**Candida albicans CDP-diacylglycerol--glycerol-3-phosphate 3-phosphatidyltransferase (PEL1)**

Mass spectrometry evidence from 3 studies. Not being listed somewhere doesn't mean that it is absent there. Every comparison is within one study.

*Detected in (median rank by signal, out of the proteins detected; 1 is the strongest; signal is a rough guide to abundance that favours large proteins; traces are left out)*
* cultured cells [rank 1300 of 4300 (1 study)]
* bone marrow-derived macrophages (Mus musculus with Candida albicans) [rank 6200 of 9300 (1 study)]

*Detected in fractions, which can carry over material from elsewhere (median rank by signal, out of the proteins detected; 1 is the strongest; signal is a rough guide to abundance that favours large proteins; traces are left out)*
* cultured cells, mitochondria [rank 480 of 2000 (1 study)]